ABT (ADP,ATP carrier protein), Chlamydomonas reinhardtii [P27080]

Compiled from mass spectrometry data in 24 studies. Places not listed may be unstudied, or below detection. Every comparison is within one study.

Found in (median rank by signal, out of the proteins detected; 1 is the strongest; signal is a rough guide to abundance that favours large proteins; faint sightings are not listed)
• cultured cells: #52 of 2600 (18 studies, middle half 38 to 76)

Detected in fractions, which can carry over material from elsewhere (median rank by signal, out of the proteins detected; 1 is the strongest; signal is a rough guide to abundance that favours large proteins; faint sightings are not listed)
• cultured cells, mitochondria: #5 of 600 (1 study)
• cultured cells, lipid droplets: #6 of 390 (1 study)
• cultured cells, membranes: #15 of 1800 (1 study)
• cultured cells, thylakoids: #22 of 2200 (1 study)
• cilia: #92 of 1100 (1 study)
• cultured cells, nucleus: #62 of 460 (1 study)
• chloroplasts, thylakoid membranes: #58 of 380 (1 study)
• thylakoids, BN-PAGE gel region: #100 of 820 (1 study)